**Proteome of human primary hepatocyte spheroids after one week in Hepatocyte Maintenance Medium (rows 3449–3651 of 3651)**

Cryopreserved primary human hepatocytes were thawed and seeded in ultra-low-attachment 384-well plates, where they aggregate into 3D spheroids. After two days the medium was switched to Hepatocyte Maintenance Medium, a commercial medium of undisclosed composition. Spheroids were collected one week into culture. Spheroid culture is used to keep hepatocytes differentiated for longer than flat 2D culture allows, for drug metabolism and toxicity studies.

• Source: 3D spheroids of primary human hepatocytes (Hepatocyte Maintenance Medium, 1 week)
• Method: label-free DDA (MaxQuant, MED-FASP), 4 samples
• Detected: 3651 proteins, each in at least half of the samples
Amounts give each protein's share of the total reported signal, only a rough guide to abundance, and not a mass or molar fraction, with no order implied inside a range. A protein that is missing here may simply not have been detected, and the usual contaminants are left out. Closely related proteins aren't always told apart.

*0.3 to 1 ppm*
• ABCF2 – ATP-binding cassette sub-family F member 2
• ADCK5 – Uncharacterized aarF domain-containing protein kinase 5
• AGPAT1 – 1-acyl-sn-glycerol-3-phosphate acyltransferase alpha
• AKAP8 – A-kinase anchor protein 8
• AKAP9 – A-kinase anchor protein 9
• ALG13 – UDP-N-acetylglucosamine transferase subunit ALG13
• ANO6 – Anoctamin-6
• AQP9 – Aquaporin-9
• ARMC6 – Armadillo repeat-containing protein 6
• BLOC1S3 – Biogenesis of lysosome-related organelles complex 1 subunit 3
• BSCL2 – Seipin
• CD36 – Platelet glycoprotein 4
• CKB – Creatine kinase B-type
• CLN3 – Battenin
• COG7 – Conserved oligomeric Golgi complex subunit 7
• COG8 – Conserved oligomeric Golgi complex subunit 8
• CYB561D2 – Transmembrane reductase CYB561D2
• DFFA – DNA fragmentation factor subunit alpha
• DPY30 – Protein dpy-30 homolog
• ELP2 – Elongator complex protein 2
• EXOSC3 – Exosome complex component RRP40
• FIP1L1 – Pre-mRNA 3'-end-processing factor FIP1
• FNBP1L – Formin-binding protein 1-like
• GAPVD1 – GTPase-activating protein and VPS9 domain-containing protein 1
• GFM2 – Ribosome-releasing factor 2, mitochondrial
• GGT7 – Glutathione hydrolase 7
• GLT8D1 – Glycosyltransferase 8 domain-containing protein 1
• GNAI1 – Guanine nucleotide-binding protein G(i) subunit alpha-1
• GPAT4 – Glycerol-3-phosphate acyltransferase 4
• GRWD1 – Glutamate-rich WD repeat-containing protein 1
• GTF2H4 – General transcription factor IIH subunit 4
• GTPBP4 – GTP-binding protein 4
• GTPBP6 – Putative GTP-binding protein 6
• H1-10 – Histone H1.10
• HEATR3 – HEAT repeat-containing protein 3
• HSPG2 – Basement membrane-specific heparan sulfate proteoglycan core protein
• IDH3G – Isocitrate dehydrogenase [NAD] subunit gamma, mitochondrial
• IQSEC1 – IQ motif and SEC7 domain-containing protein 1
• LGALS7 – Galectin-7
• LPIN2 – Phosphatidate phosphatase LPIN2
• MRE11 – Double-strand break repair protein MRE11
• MRPL2 – Large ribosomal subunit protein uL2m
• MTERF4 – Transcription termination factor 4, mitochondrial
• NAA35 – N-alpha-acetyltransferase 35, NatC auxiliary subunit
• NDUFAF1 – Complex I intermediate-associated protein 30, mitochondrial
• NEDD4 – E3 ubiquitin-protein ligase NEDD4
• NEMF – Ribosome quality control complex subunit NEMF
• NGEF – Ephexin-1
• NUDT16L1 – Tudor-interacting repair regulator protein
• PAFAH1B3 – Platelet-activating factor acetylhydrolase IB subunit alpha1
• PCOLCE2 – Procollagen C-endopeptidase enhancer 2
• PCSK9 – Proprotein convertase subtilisin/kexin type 9
• PIK3C2A – Phosphatidylinositol 4-phosphate 3-kinase C2 domain-containing subunit alpha
• PLRG1 – Pleiotropic regulator 1
• POLR2E – DNA-directed RNA polymerases I, II, and III subunit RPABC1
• PRODH – Proline dehydrogenase 1, mitochondrial
• PRPF3 – U4/U6 small nuclear ribonucleoprotein Prp3
• PXMP4 – Peroxisomal membrane protein 4
• QSOX2 – Sulfhydryl oxidase 2
• RBM3 – RNA-binding protein 3
• RDH10 – Retinol dehydrogenase 10
• RFC4 – Replication factor C subunit 4
• RIMOC1 – RAB7A-interacting MON1-CCZ1 complex subunit 1
• SEC22A – Vesicle-trafficking protein SEC22a
• SELENOT – Thioredoxin reductase-like selenoprotein T
• SGSH – N-sulphoglucosamine sulphohydrolase
• SLC27A1 – Long-chain fatty acid transport protein 1
• SLC35A4 – SLC35A4 upstream open reading frame protein
• SLC35B1 – Solute carrier family 35 member B1
• SMIM1 – Small integral membrane protein 1
• SPHK2 – Sphingosine kinase 2
• SRCIN1 – SRC kinase signaling inhibitor 1
• SYNE3 – Nesprin-3
• TIMM23B/TIMM23 – Mitochondrial import inner membrane translocase subunit Tim23B
• TMEM192 – Transmembrane protein 192
• TMEM263 – Transmembrane protein 263
• TNPO2 – Transportin-2
• TPCN2 – Two pore channel protein 2
• TPRN – Taperin
• TRIM15 – E3 ubiquitin-protein ligase TRIM15
• TRIP12 – E3 ubiquitin-protein ligase TRIP12
• TUBGCP2 – Gamma-tubulin complex component 2
• UBXN8 – UBX domain-containing protein 8
• VMA22 – Vacuolar ATPase assembly protein VMA22
• VPS45 – Vacuolar protein sorting-associated protein 45
• WASHC4 – WASH complex subunit 4
• WDR37 – WD repeat-containing protein 37
• WDR43 – WD repeat-containing protein 43
• WDR59 – GATOR2 complex protein WDR59
• ZNF598 – E3 ubiquitin-protein ligase ZNF598
• ZSWIM8 – Zinc finger SWIM domain-containing protein 8

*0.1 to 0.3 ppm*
• AGO2 – Protein argonaute-2
• AKAP8L – A-kinase anchor protein 8-like
• ARMC8 – Armadillo repeat-containing protein 8
• CCDC50 – Coiled-coil domain-containing protein 50
• CCDC93 – Coiled-coil domain-containing protein 93
• CCNK – Cyclin-K
• CDA – Cytidine deaminase
• CDK9 – Cyclin-dependent kinase 9
• CELF1 – CUGBP Elav-like family member 1
• CFHR3/CFHR4 – Complement factor H-related protein 3
• CMPK2 – UMP-CMP kinase 2, mitochondrial
• CORO7/PAM16 – Coronin-7
• CRADD – Death domain-containing protein CRADD
• CSNK1D/CSNK1E – Casein kinase I isoform delta
• CTDP1 – RNA polymerase II subunit A C-terminal domain phosphatase
• CYBB – NADPH oxidase 2
• DDX24 – ATP-dependent RNA helicase DDX24
• DHX29 – ATP-dependent RNA helicase DHX29
• EFL1 – Elongation factor-like GTPase 1
• EFR3A – Protein EFR3 homolog A
• ELP5 – Elongator complex protein 5
• FHIP1B – FHF complex subunit HOOK-interacting protein 1B
• GEMIN4 – Gem-associated protein 4
• GPAT3 – Glycerol-3-phosphate acyltransferase 3
• GPD2 – Glycerol-3-phosphate dehydrogenase, mitochondrial
• GRSF1 – G-rich sequence factor 1
• HERPUD1 – Homocysteine-responsive endoplasmic reticulum-resident ubiquitin-like domain member 1 protein
• HSD17B14 – L-fucose dehydrogenase
• IGBP1 – Immunoglobulin-binding protein 1
• IKBKB – Inhibitor of nuclear factor kappa-B kinase subunit beta
• LAMB2 – Laminin subunit beta-2
• LAMTOR2 – Ragulator complex protein LAMTOR2
• LAS1L – Ribosomal biogenesis protein LAS1L
• LEMD3 – Inner nuclear membrane protein Man1
• LSG1 – Large subunit GTPase 1 homolog
• MRPL15 – Large ribosomal subunit protein uL15m
• MRPS14 – Small ribosomal subunit protein uS14m
• MRPS23 – Small ribosomal subunit protein mS23
• MRPS28 – Small ribosomal subunit protein bS1m
• MTM1 – Myotubularin
• MYADM – Myeloid-associated differentiation marker
• NECAP2 – Adaptin ear-binding coat-associated protein 2
• NOS1AP – Carboxyl-terminal PDZ ligand of neuronal nitric oxide synthase protein
• NOTCH3 – Neurogenic locus notch homolog protein 3
• NT5DC3 – 5'-nucleotidase domain-containing protein 3
• NUDT19 – Acyl-coenzyme A diphosphatase NUDT19
• PAIP2 – Polyadenylate-binding protein-interacting protein 2
• PANK4 – 4'-phosphopantetheine phosphatase
• PIGT – GPI-anchor transamidase component PIGT
• PKN2 – Serine/threonine-protein kinase N2
• POLDIP3 – Polymerase delta-interacting protein 3
• POLR2B – DNA-directed RNA polymerase II subunit RPB2
• POMGNT2 – Protein O-linked-mannose beta-1,4-N-acetylglucosaminyltransferase 2
• PPFIBP2 – Liprin-beta-2
• PRNP – Major prion protein
• RABEP1 – Rab GTPase-binding effector protein 1
• RMND5A – E3 ubiquitin-protein transferase RMND5A
• RRN3 – RNA polymerase I-specific transcription initiation factor RRN3
• SF3B4 – Splicing factor 3B subunit 4
• SFT2D3 – Vesicle transport protein SFT2C
• SIRPA/SIRPB1 – Tyrosine-protein phosphatase non-receptor type substrate 1
• SIRT2 – NAD-dependent protein deacetylase sirtuin-2
• SLC25A44 – Solute carrier family 25 member 44
• SLC35D2 – Nucleotide sugar transporter SLC35D2
• SLC41A3 – Solute carrier family 41 member 3
• SNAP23 – Synaptosomal-associated protein 23
• SNTB2 – Beta-2-syntrophin
• SPON2 – Spondin-2
• TBC1D20 – TBC1 domain family member 20
• TMEM38B – Trimeric intracellular cation channel type B
• TMEM62 – Transmembrane protein 62
• TOMM40L – Mitochondrial import receptor subunit TOM40B
• TRAM2 – Translocating chain-associated membrane protein 2
• USP8 – Ubiquitin carboxyl-terminal hydrolase 8
• WDR24 – GATOR2 complex protein WDR24
• WDR36 – WD repeat-containing protein 36
• WFS1 – Wolframin
• XPO5 – Exportin-5
• YAP1 – Transcriptional coactivator YAP1
• YIPF6 – Protein YIPF6
• YME1L1 – ATP-dependent zinc metalloprotease YME1L1

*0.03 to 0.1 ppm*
• ALPL – Alkaline phosphatase, tissue-nonspecific isozyme
• AP4E1 – AP-4 complex subunit epsilon-1
• CARMIL1 – F-actin-uncapping protein LRRC16A
• CHCHD1 – Small ribosomal subunit protein mS37
• DHRS13 – Dehydrogenase/reductase SDR family member 13
• FAM98A – Protein FAM98A
• FRYL – Protein furry homolog-like
• GALNS – N-acetylgalactosamine-6-sulfatase
• HSPB8 – Heat shock protein beta-8
• IPO8 – Importin-8
• KLHL22 – Kelch-like protein 22
• LIG3 – DNA ligase 3
• LRRC40 – Leucine-rich repeat-containing protein 40
• MELTF – Melanotransferrin
• MRPL24 – Large ribosomal subunit protein uL24m
• MTX3 – Metaxin-3
• NHSL3 – NHS-like protein 3
• NOP14 – Nucleolar protein 14
• NSUN5 – 28S rRNA (cytosine-C(5))-methyltransferase
• NUP188 – Nucleoporin NUP188
• NXN – Nucleoredoxin
• RIOX1 – Ribosomal oxygenase 1
• SARAF – Store-operated calcium entry-associated regulatory factor
• SCAP – Sterol regulatory element-binding protein cleavage-activating protein
• SRR – Serine racemase
• TMEM65 – Transmembrane protein 65
• TMLHE – Trimethyllysine dioxygenase, mitochondrial
• TRIM14 – Tripartite motif-containing protein 14
• UBE2O – (E3-independent) E2 ubiquitin-conjugating enzyme
• UBE3A – Ubiquitin-protein ligase E3A
• YRDC – Threonylcarbamoyl-AMP synthase